# SMC1 Structural maintenance of chromosomes protein 1, Saccharomyces cerevisiae

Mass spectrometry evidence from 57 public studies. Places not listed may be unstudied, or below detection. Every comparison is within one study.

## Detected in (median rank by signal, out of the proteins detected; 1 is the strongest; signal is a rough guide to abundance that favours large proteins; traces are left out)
- meiotic cells | #540 of 2600 (1 study)
- cultured cells | #1600 of 3500 (50 studies, middle half 1300 to 2000)

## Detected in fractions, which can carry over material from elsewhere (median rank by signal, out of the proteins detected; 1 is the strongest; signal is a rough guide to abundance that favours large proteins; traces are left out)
- cultured cells, chromatin | #180 of 4300 (2 studies, 28 to 340)
- cultured cells, nucleus | #210 of 3400 (1 study)
- cultured cells, crude membranes | #320 of 3500 (1 study)
- cultured cells, ER membranes, Rtn1 immunoisolation | #370 of 2300 (1 study)
- cultured cells, ER membranes, Elo3 immunoisolation | #410 of 2100 (1 study)
- cultured cells, carbonate-washed membranes | #500 of 2900 (1 study)

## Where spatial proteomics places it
- nucleus | yeast cells

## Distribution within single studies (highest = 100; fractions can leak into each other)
- fractions of cultured cells: 78,000 g pellet 100, 24,000 g pellet 95, 6,000 g pellet 89, 12,000 g pellet 87, down to cytosol 7

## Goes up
- nitrogen limitation (C/N 30) vs carbon limitation [Saccharomyces cerevisiae chemostat cultures at dilution rate 0.2 per hour]: 1.4-fold (n=2)
- nitrogen limitation (C/N 50) vs carbon limitation [Saccharomyces cerevisiae chemostat cultures at dilution rate 0.2 per hour]: 1.6-fold (n=2)
- nitrogen limitation (C/N 115) vs carbon limitation [Saccharomyces cerevisiae chemostat cultures at dilution rate 0.2 per hour]: 1.8-fold (n=2)
- 5 h vs 0 h in sporulation medium [diploid SK1 budding yeast cells]: 1.6-fold (n=3)

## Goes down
- 46 °C for 30 min vs 25 °C [soluble fraction of Saccharomyces cerevisiae cultures]: quantified only in 25 °C (n=3)

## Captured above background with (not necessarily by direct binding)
- eGFP-Atg8 pull-down (Ede1 AIM mutant) vs untagged control [anti-GFP pull-downs from rapamycin-treated Saccharomyces cerevisiae cells]: 2.2-fold (n=4)
- eGFP-Atg8 pull-down vs untagged control [anti-GFP pull-downs from rapamycin-treated Saccharomyces cerevisiae cells]: quantified only in eGFP-Atg8 bait (n=4)
- Taf2-Flag pull-down vs untagged strain [anti-FLAG pull-downs from Saccharomyces cerevisiae cells]: 2.9-fold (n=3)
- Sgo1-FLAG pull-down vs untagged control [anti-FLAG pull-downs of Sgo1-6His-3FLAG from benomyl-arrested Saccharomyces cerevisiae cells vs anti-FLAG pull-downs of untagged Sgo1 from benomyl-arrested Saccharomyces cerevisiae cells]: 4.3-fold (n=5)

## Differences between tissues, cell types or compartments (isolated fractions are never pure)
- Elo3-isolated ER membranes vs whole cell lysate [Saccharomyces cerevisiae cells expressing Elo3 bait grown in SCD complete medium]: 1.3-fold higher (n=3)